Drosophila melanogaster Dmel\CG5554, Thioredoxin-related transmembrane protein 1 [A0A0B4LHC9]

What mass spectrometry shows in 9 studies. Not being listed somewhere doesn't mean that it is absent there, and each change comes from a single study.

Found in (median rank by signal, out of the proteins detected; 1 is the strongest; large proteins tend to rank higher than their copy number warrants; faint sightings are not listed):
- testis: #650 of 5700 (1 study)
- prepupa: #910 of 6900 (1 study)
- flight muscle: #600 of 2200 (1 study)
- larva: #1300 of 5100 (2 studies, 1200 to 1300)
- head: #1400 of 5100 (2 studies, 1100 to 1800)

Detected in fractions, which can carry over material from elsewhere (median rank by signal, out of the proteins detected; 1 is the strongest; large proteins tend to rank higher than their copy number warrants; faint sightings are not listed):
- L2-4 cells, final pellet: #190 of 3300 (1 study)
- S2 cells, lipid droplets: #350 of 4100 (1 study)
- L2-4 cells, membranes: #420 of 3900 (1 study)
- L2-4 cells, soluble nuclear extract: #420 of 3800 (1 study)

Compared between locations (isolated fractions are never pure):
- jump muscle vs flight muscle, in Drosophila melanogaster: 2.3x higher (n=2)